**Chaetomium thermophilum CTHT_0065070 (ATP-dependent RNA helicase DED1)**

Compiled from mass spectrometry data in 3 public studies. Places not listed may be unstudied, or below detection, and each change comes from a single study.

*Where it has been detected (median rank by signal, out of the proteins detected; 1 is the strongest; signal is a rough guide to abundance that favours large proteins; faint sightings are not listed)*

  mycelium: no. 280 of 3700 (1 study)
  cultured cells: no. 570 of 5000 (1 study)

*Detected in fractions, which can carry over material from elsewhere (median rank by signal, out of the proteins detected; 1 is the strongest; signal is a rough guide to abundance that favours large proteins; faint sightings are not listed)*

  cultured cells, high-molecular-weight SEC fractions: no. 240 of 3000 (1 study)